Oryza sativa Os08g0230200 (Os08g0230200 protein) [A0A0P0XDG3]

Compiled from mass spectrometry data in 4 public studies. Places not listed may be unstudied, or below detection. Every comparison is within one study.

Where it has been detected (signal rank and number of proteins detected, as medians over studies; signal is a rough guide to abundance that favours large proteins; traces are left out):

- seed; rank 1700 of 6000 (1 study)
- shoot; rank 1600 of 4300 (1 study)
- shoot (Oryza sativa with Rhizoctonia solani); rank 1600 of 4300 (1 study)
- leaf; rank 4000 of 7700 (2 studies, 3900 to 4200)

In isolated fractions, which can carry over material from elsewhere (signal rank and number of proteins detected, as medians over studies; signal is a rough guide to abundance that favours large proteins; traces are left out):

- etiolated seedling, plasma membrane; rank 74 of 1500 (1 study)
- leaf sheath, plasma membrane; rank 110 of 1900 (1 study)
- leaf, plasma membrane; rank 190 of 2000 (1 study)
- shoot, extracellular vesicles; rank 570 of 3900 (1 study)
- shoot, extracellular vesicles (Oryza sativa with Rhizoctonia solani); rank 620 of 3300 (1 study)

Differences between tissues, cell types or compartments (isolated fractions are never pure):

- seed vs leaf [Oryza sativa]: 2.9× higher (n=3)